Metabolites in heads of glucose-refed Drosophila melanogaster on a high-sugar versus normal diet

Flies were kept for 10 days on either a normal diet or a 30% sucrose diet, then fasted for 24 hours and refed for 3 hours on 400 mM glucose before their heads were collected. Targeted LC-MS quantified intermediates of glycolysis, the pentose phosphate pathway and the TCA cycle, as well as nucleotides and cofactors.

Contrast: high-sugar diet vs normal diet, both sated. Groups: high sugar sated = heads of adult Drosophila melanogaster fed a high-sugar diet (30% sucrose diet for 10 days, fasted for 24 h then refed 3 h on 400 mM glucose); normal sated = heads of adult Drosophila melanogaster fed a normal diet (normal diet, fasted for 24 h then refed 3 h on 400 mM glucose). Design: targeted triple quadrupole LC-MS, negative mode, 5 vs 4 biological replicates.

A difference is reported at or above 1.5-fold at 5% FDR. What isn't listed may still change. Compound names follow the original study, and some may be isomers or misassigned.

Of 22 compounds tested, 7 were higher and none lower in “high sugar sated” than in “normal sated”.

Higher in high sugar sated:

| compound | fold change | q |
| --- | --- | --- |
| 2-Phosphoglyceric acid or 3-Phosphoglyceric acid | 7.9-fold | 1e-05 |
| Glucose 6-phosphate or Fructose 6-phosphate | 6.4-fold | 6e-05 |
| Malic acid | 3.4-fold | 0.002 |
| Ribose 5-phosphate or Xylulose 5-phosphate | 3-fold | 0.001 |
| Sedoheptulose 7-phosphate | 2.6-fold | 0.01 |
| Citric acid or Isocitric acid | 2.2-fold | 0.02 |
| Erythrose 4-phosphate | 1.9-fold | 0.02 |

In refed heads, a history of high-sugar feeding raises glycolytic intermediates, most strongly phosphoglycerate and hexose phosphates. Pentose phosphate intermediates (ribose or xylulose 5-phosphate, sedoheptulose 7-phosphate, erythrose 4-phosphate) and the TCA acids malate and citrate also rise. This suggests that a glucose meal expands head carbon metabolite pools more after chronic sugar exposure, although whole heads mix brain with other tissues.